Tc00.1047053510431.250, ribose-phosphate diphosphokinase, Trypanosoma cruzi [Q4DXW9]

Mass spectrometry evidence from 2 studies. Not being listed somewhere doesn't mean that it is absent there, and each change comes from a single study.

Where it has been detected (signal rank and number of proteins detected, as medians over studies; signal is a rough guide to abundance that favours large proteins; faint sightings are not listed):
  epimastigotes — #640 of 7500 (1 study)
  cultured cells — #370 of 1900 (1 study)
  cultured cells — #530 of 1900 (1 study)
  amastigotes — #830 of 4700 (1 study)
  trypomastigotes — #740 of 3400 (1 study)